Triticum aestivum psbD – Photosystem II D2 protein

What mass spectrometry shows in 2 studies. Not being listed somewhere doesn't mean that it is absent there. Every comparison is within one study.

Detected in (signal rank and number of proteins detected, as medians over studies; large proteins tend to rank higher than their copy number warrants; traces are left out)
leaf	#41 of 4100 (1 study)

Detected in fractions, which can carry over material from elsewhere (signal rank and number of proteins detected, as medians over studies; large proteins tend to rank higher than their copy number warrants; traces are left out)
leaf, chloroplasts	#44 of 550 (1 study)

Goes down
leaves of hydroponically grown wheat seedlings (cultivar Leningradskaya 6); drought (20% PEG-6000, 8 days) vs control: 1.9-fold (n=3)